Title: Rpn2, Dolichyl-diphosphooligosaccharide--protein glycosyltransferase subunit 2 in Mus musculus (entries 1 to 264 of 528)

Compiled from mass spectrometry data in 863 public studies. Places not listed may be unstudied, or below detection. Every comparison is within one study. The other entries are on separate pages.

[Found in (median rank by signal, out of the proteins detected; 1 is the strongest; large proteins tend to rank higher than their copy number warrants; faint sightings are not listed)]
lacrimal gland | rank 26 of 1500 (1 study)
lymph node fibroblastic reticular cells | rank 49 of 2800 (1 study)
calvarial osteoblasts | rank 100 of 4800 (1 study)
liver-recruited macrophages | rank 120 of 4600 (1 study)
Hoxb8-derived neutrophils | rank 130 of 3900 (1 study)
proximal colon | rank 160 of 5900 (1 study)
intestinal crypt (Paneth cell-enriched) | rank 67 of 1000 (1 study)
pancreas | rank 150 of 4800 (4 studies, 25 to 240)
alveolar macrophages | rank 140 of 4000 (1 study)
cortical cultures (Mus musculus with Human alphaherpesvirus 1) | rank 150 of 4100 (1 study)
distal colon | rank 180 of 6000 (1 study)
lineage-negative bone marrow cells | rank 160 of 4000 (1 study)
round spermatids | rank 200 of 6100 (2 studies, 160 to 250)
KP-1 cells | rank 160 of 3600 (1 study)
AML cells | rank 200 of 5600 (1 study)
pancreatic islets | rank 210 of 5500 (7 studies, 83 to 420)
preosteoclasts | rank 210 of 5600 (1 study)
TtT/GF cells | rank 130 of 2000 (1 study)
pericytes | rank 210 of 5000 (1 study)
colon epithelium (Mus musculus with Citrobacter rodentium) | rank 260 of 6300 (1 study)
hematopoietic progenitor cells | rank 270 of 6600 (1 study)
C2C12 cells | rank 270 of 6100 (2 studies, 240 to 300)
mixed forebrain culture | rank 200 of 3300 (1 study)
spermatocytes | rank 300 of 7000 (1 study)
testis | rank 260 of 5200 (9 studies, middle half 210 to 440)
small intestine epithelium | rank 240 of 4200 (2 studies, 200 to 270)
forepaw | rank 220 of 3500 (1 study)
Paneth cells | rank 250 of 4600 (1 study)
activated B cells | rank 330 of 7800 (2 studies, 220 to 440)
fetal liver HSPCs | rank 230 of 3800 (1 study)
3T3-L1 adipocytes | rank 200 of 3000 (1 study)
sublingual gland | rank 240 of 3900 (1 study)
cardiac endothelial cells | rank 180 of 2100 (1 study)
Paneth cells (Mus musculus with Salmonella enterica) | rank 260 of 4600 (1 study)
Hoxb8 progenitor cells | rank 260 of 4800 (1 study)
dorsal root ganglion | rank 340 of 7900 (3 studies, 200 to 400)
spinal cord neural stem cells | rank 280 of 5400 (1 study)
KPK cells | rank 230 of 3700 (1 study)
forebrain excitatory neurons | rank 270 of 4700 (1 study)
peritoneal macrophages | rank 330 of 6800 (1 study)
intestinal villus | rank 130 of 1000 (1 study)
cytotoxic T cells | rank 330 of 6600 (5 studies, 310 to 380)
tenocytes | rank 320 of 6200 (1 study)
colon epithelial cells | rank 280 of 4700 (5 studies, 110 to 380)
pulmonary artery smooth muscle cells | rank 190 of 2200 (1 study)
forebrain | rank 360 of 7600 (1 study)
blood progenitor cells | rank 380 of 8300 (1 study)
gonadal white adipose tissue | rank 140 of 1000 (1 study)
intestinal epithelial cells | rank 370 of 7300 (1 study)
cultured microglia | rank 360 of 7000 (1 study)
liver endothelial cells | rank 280 of 4100 (1 study)
blood myeloid cells | rank 340 of 6000 (1 study)
cortical cultures | rank 300 of 4200 (1 study)
mini-oocytes | rank 360 of 6000 (1 study)
MutuDC cells | rank 370 of 6400 (1 study)
spinal cord macrophages | rank 420 of 8400 (1 study)
glomeruli | rank 460 of 9700 (1 study)
intestinal organoids | rank 320 of 4600 (3 studies, 190 to 340)
mesangial cells | rank 280 of 3500 (1 study)
cancer-associated fibroblasts | rank 350 of 5500 (1 study)
fibroblasts | rank 380 of 6400 (2 studies)
IMG microglial cells | rank 420 of 7700 (2 studies, 310 to 540)
J774A.1 cells | rank 270 of 3200 (2 studies, 150 to 400)
hematopoietic stem cells | rank 350 of 5100 (2 studies, 200 to 500)
hepatocytes | rank 300 of 3600 (6 studies, 240 to 1500)
small intestine | rank 390 of 6000 (2 studies, 260 to 510)
embryo head | rank 430 of 7400 (1 study)
spleen B cells | rank 390 of 5900 (2 studies, 330 to 450)
bEnd.3 cells | rank 370 of 5300 (2 studies, 300 to 440)
BV-2 cells | rank 400 of 6000 (5 studies, 280 to 670)
hepatocellular carcinoma tumor | rank 170 of 1100 (1 study)
cardiac outflow tract | rank 410 of 6200 (1 study)
Neuro-2a cells | rank 380 of 5200 (4 studies, 320 to 780)
GT1-7 cells | rank 320 of 3700 (1 study)
primary myoblasts | rank 380 of 5000 (2 studies, 260 to 490)
T-cell blasts | rank 350 of 4100 (1 study)
gastric epithelial cells | rank 360 of 4400 (1 study)
large intestine | rank 470 of 7300 (1 study)
prostate | rank 310 of 3100 (2 studies, 220 to 400)
NCU10K cells | rank 330 of 3600 (1 study)
pancreatic cancer cells | rank 480 of 7100 (1 study)
spleen | rank 440 of 6100 (13 studies, middle half 370 to 660)
ileum | rank 220 of 1600 (3 studies, 130 to 300)
LM3 cells | rank 430 of 5800 (1 study)
liver sinusoidal endothelial cells | rank 460 of 6500 (1 study)
jejunum | rank 390 of 4500 (4 studies, 280 to 500)
ovary | rank 480 of 6900 (2 studies, 400 to 560)
glomerular endothelial cells | rank 370 of 4000 (1 study)
embryonic fibroblasts | rank 400 of 4800 (26 studies, middle half 270 to 540)
thymus | rank 510 of 7800 (3 studies, 500 to 770)
bone marrow-derived macrophages | rank 350 of 3600 (13 studies, middle half 290 to 470)
activated T cells | rank 280 of 2300 (1 study)
paw skin | rank 490 of 6900 (2 studies, 480 to 500)
lung fibroblasts | rank 500 of 7100 (1 study)
spinal cord stem cell cultures | rank 420 of 4900 (1 study)
circle of Willis | rank 370 of 4000 (1 study)
kidney glomerulus | rank 560 of 8800 (1 study)
stomach | rank 520 of 7700 (3 studies, 410 to 850)
oocytes | rank 320 of 2800 (6 studies, 270 to 610)
MIN6 cells | rank 460 of 5600 (2 studies, 370 to 550)
brain endothelial cells | rank 370 of 3700 (6 studies, 290 to 800)
pancreatic epithelial cells | rank 450 of 5400 (1 study)
oocytes and preimplantation embryos | rank 310 of 2600 (1 study)
B cells | rank 480 of 6000 (3 studies, 410 to 620)
cortical thymic epithelial cells | rank 340 of 2900 (1 study)
germinal vesicle oocytes | rank 380 of 3800 (2 studies, 280 to 490)
microglia | rank 470 of 5600 (10 studies, middle half 360 to 540)
cortical GFP-negative cells | rank 400 of 3900 (2 studies, 280 to 520)
Ba/F3 cells | rank 440 of 4900 (3 studies, 240 to 520)
skeletal muscle endothelial cells | rank 180 of 810 (1 study)
granulosa cells | rank 360 of 3200 (1 study)
osteoclasts | rank 380 of 3400 (1 study)
1-cell embryo | rank 290 of 2000 (2 studies, 290 to 300)
CD8+ T cells | rank 530 of 6500 (14 studies, middle half 500 to 620)
splenic red pulp macrophages | rank 530 of 6400 (1 study)
colon (Mus musculus with Citrobacter rodentium) | rank 450 of 4700 (1 study)
CLU177 cells | rank 420 of 4100 (1 study)
leukemia stem cells | rank 520 of 6100 (2 studies, 510 to 530)
bone marrow monocytes | rank 430 of 4100 (1 study)
small mesenteric artery | rank 220 of 1100 (1 study)
reprogrammed hepatocytes | rank 420 of 3800 (1 study)
thoracic aorta | rank 450 of 4400 (2 studies, 310 to 580)
Pfa1 cells | rank 430 of 4100 (1 study)
submandibular gland | rank 420 of 3900 (1 study)
natural killer cells | rank 460 of 4600 (2 studies, 370 to 550)
Y1 cells | rank 400 of 3400 (1 study)
B16-F10 cells | rank 590 of 7400 (1 study)
colon | rank 400 of 3300 (12 studies, middle half 260 to 500)
2-cell embryo | rank 300 of 1800 (2 studies, 280 to 310)
MEF cells | rank 500 of 5100 (1 study)
colon enterocytes | rank 270 of 1500 (1 study)
aortic arch | rank 290 of 1700 (3 studies, 230 to 1000)
full-grown oocytes | rank 400 of 3200 (2 studies, 390 to 410)
liver | rank 470 of 4500 (94 studies, middle half 340 to 640)
muscle stem cells | rank 540 of 5900 (2 studies, 480 to 600)
bone marrow-derived dendritic cells | rank 380 of 2900 (2 studies, 240 to 520)
bone marrow pro/pre-B cells | rank 460 of 4200 (1 study)
naive CD4+ T cells | rank 420 of 3500 (4 studies, 210 to 580)
γδT17 cells | rank 560 of 6100 (1 study)
cortical astrocytes | rank 440 of 3900 (2 studies, 220 to 670)
back skin dermis | rank 310 of 1900 (1 study)
macrophages | rank 530 of 5500 (2 studies, 240 to 830)
middle cerebral artery | rank 240 of 1100 (1 study)
gonadal white adipocytes | rank 630 of 7600 (1 study)
colon secretory progenitor cells | rank 240 of 1100 (1 study)
MH22a cells | rank 580 of 6300 (1 study)
astrocytes | rank 600 of 6800 (2 studies, 580 to 630)
Hoxb8-derived macrophages | rank 530 of 5100 (2 studies, 380 to 670)
neural stem cells | rank 440 of 3600 (4 studies, 350 to 910)
colon absorptive progenitor cells | rank 300 of 1600 (1 study)
sperm | rank 480 of 4200 (3 studies, 180 to 580)
bone marrow inflammatory monocytes | rank 610 of 6700 (1 study)
T cells | rank 540 of 5100 (4 studies, 420 to 1100)
metaphase II oocytes | rank 310 of 1600 (1 study)
intestinal juice | rank 140 of 360 (1 study)
head | rank 590 of 5800 (1 study)
CT26 cells | rank 360 of 2100 (1 study)
NIH-3T3 cells | rank 520 of 4600 (8 studies, middle half 360 to 790)
alveolar type 2 cells | rank 480 of 3700 (1 study)
Hepa 1-6 cells | rank 610 of 6100 (2 studies, 600 to 620)
bone marrow-derived macrophages (Mus musculus with Mycobacterium avium) | rank 360 of 2100 (1 study)
monocytic MDSCs | rank 340 of 1900 (1 study)
B16 cells | rank 590 of 5600 (1 study)
peritoneal exudate cells | rank 550 of 4700 (1 study)
peritoneal mast cells | rank 550 of 4700 (1 study)
AML12 cells | rank 510 of 4100 (3 studies, 500 to 750)
gastruloids | rank 570 of 5000 (1 study)
bone marrow | rank 540 of 4400 (4 studies, 390 to 610)
back skin | rank 480 of 3600 (1 study)
sciatic nerve | rank 650 of 6400 (5 studies, 220 to 1600)
bone marrow neutrophils | rank 500 of 3700 (4 studies, 400 to 620)
trachea | rank 290 of 1300 (1 study)
dorsal root ganglion macrophages | rank 350 of 1900 (1 study)
RAW264.7 cells | rank 510 of 3800 (6 studies, 180 to 730)
immortalized macrophages | rank 490 of 3400 (2 studies, 340 to 640)
ileum (Mus musculus with Schistosoma mansoni) | rank 270 of 1100 (1 study)
superior mesenteric artery | rank 410 of 2400 (1 study)
gonadal adipose tissue | rank 670 of 6400 (1 study)
retinal progenitor cells | rank 580 of 4700 (1 study)
nucleus pulposus | rank 560 of 4300 (1 study)
embryo | rank 630 of 5400 (2 studies, 520 to 740)
cecum | rank 560 of 4200 (1 study)
embryonic cerebral cortex | rank 670 of 6200 (2 studies, 610 to 740)
heart endothelial cells | rank 250 of 820 (1 study)
cortical neurons (Mus musculus with West Nile virus) | rank 610 of 4800 (1 study)
primary hepatocytes | rank 620 of 4900 (2 studies, 360 to 880)
anterior presomitic mesoderm | rank 760 of 7500 (1 study)
skin fibroblasts | rank 640 of 5400 (1 study)
N9 microglia | rank 710 of 6300 (1 study)
intestinal smooth muscle | rank 280 of 960 (1 study)
somites | rank 780 of 7500 (1 study)
blood basophils | rank 550 of 3700 (1 study)
cortico-hippocampal neurons | rank 560 of 3800 (1 study)
kidney | rank 640 of 4800 (28 studies, middle half 560 to 840)
marginal zone B cells | rank 640 of 4900 (1 study)
EpH4 cells | rank 390 of 1800 (1 study)
neural progenitor cells | rank 580 of 4000 (2 studies, 460 to 700)
splenic marginal zone B cells | rank 640 of 4900 (1 study)
subcutaneous white adipose tissue | rank 720 of 6100 (3 studies, 620 to 860)
lung | rank 660 of 5000 (22 studies, middle half 430 to 820)
kidney tubules | rank 720 of 6100 (2 studies)
periodontal ligament | rank 210 of 500 (1 study)
MII oocytes | rank 570 of 3800 (4 studies, 230 to 1200)
RAW264.7 cells (Mus musculus with Streptococcus suis) | rank 500 of 2800 (1 study)
BMA3.1A7 cells | rank 700 of 5500 (1 study)
inhibitory forebrain neurons | rank 580 of 3800 (1 study)
cornea | rank 320 of 1100 (1 study)
Hoxb8-FL cells | rank 490 of 2600 (1 study)
colon crypt stem cells | rank 380 of 1600 (1 study)
hepatoma cells | rank 890 of 8600 (1 study)
activated splenocytes | rank 680 of 5000 (1 study)
prefrontal cortex | rank 760 of 6200 (3 studies, 760 to 1600)
primary neurons | rank 680 of 5000 (2 studies, 540 to 830)
muscle | rank 570 of 3500 (3 studies, 480 to 1200)
triceps brachii muscle | rank 440 of 2000 (1 study)
hippocampal neurons | rank 840 of 7300 (2 studies, 700 to 970)
mast cells | rank 790 of 6600 (1 study)
aortic root | rank 480 of 2400 (1 study)
J774A.1 cells (Mus musculus with Mycobacterium smegmatis) | rank 200 of 430 (1 study)
LLC cells | rank 720 of 5500 (1 study)
CD4+ T cells | rank 810 of 6600 (8 studies, middle half 680 to 1100)
embryonic stem cells | rank 710 of 5000 (25 studies, middle half 480 to 750)
ML-1 cells | rank 840 of 7000 (1 study)
kidney (Mus musculus with Mouse kidney parvovirus) | rank 460 of 2100 (1 study)
C2C12 myotubes | rank 620 of 3700 (4 studies, 220 to 860)
cortical neurons | rank 710 of 4900 (9 studies, middle half 490 to 960)
4-cell embryo | rank 430 of 1700 (4 studies, 280 to 1400)
bone marrow-derived dendritic cells (Mus musculus with Murine coronavirus) | rank 520 of 2600 (1 study)
ear dermis | rank 460 of 2000 (1 study)
adipose tissue | rank 850 of 6500 (1 study)
lung tumor | rank 740 of 5000 (2 studies, 730 to 760)
colon tuft cells | rank 300 of 830 (1 study)
lung neutrophils | rank 670 of 4000 (2 studies, 380 to 970)
NSC-34 cells | rank 850 of 6300 (1 study)
forearm bone | rank 860 of 6400 (1 study)
pancreatic cancer organoids | rank 770 of 5100 (1 study)
neural retina | rank 850 of 6200 (2 studies, 810 to 900)
epididymal white adipose tissue | rank 750 of 4800 (5 studies, 300 to 1200)
calvaria | rank 740 of 4600 (1 study)
cerebral microvessels | rank 530 of 2300 (1 study)
tail tendon | rank 530 of 2300 (1 study)
naive CD8+ T cells | rank 760 of 4700 (2 studies, 550 to 970)
Purkinje cells | rank 570 of 2600 (1 study)
pre-B cells | rank 610 of 3000 (2 studies, 320 to 890)
suprachiasmatic nucleus | rank 430 of 1500 (1 study)
abscess interface (Mus musculus with Staphylococcus aureus) | rank 530 of 2200 (1 study)
lung endothelial cells | rank 340 of 900 (1 study)
MPC3 cells | rank 570 of 2500 (1 study)
blastocyst | rank 740 of 4200 (5 studies, 400 to 2200)
preCFU-E bone marrow progenitors | rank 760 of 4400 (1 study)
posterior presomitic mesoderm | rank 1000 of 7400 (1 study)
small cell lung cancer cells | rank 890 of 5700 (1 study)
CGR8 cells | rank 920 of 6000 (1 study)
quadriceps muscle | rank 690 of 3100 (3 studies, 620 to 980)
skeletal muscle fibers | rank 530 of 1800 (1 study)
Th2 cells | rank 1000 of 7200 (2 studies, 600 to 1500)
synovial fluid cells | rank 700 of 3100 (1 study)
visceral adipose tissue | rank 1000 of 6300 (2 studies, 710 to 1300)
lung adenocarcinoma cells | rank 950 of 5500 (1 study)
preMegE bone marrow progenitors | rank 830 of 4200 (1 study)
lens | rank 710 of 3100 (2 studies, 400 to 1000)
femur | rank 1000 of 6200 (1 study)
aorta | rank 680 of 2800 (6 studies, 350 to 860)
kidney cortex | rank 540 of 1700 (2 studies, 540 to 550)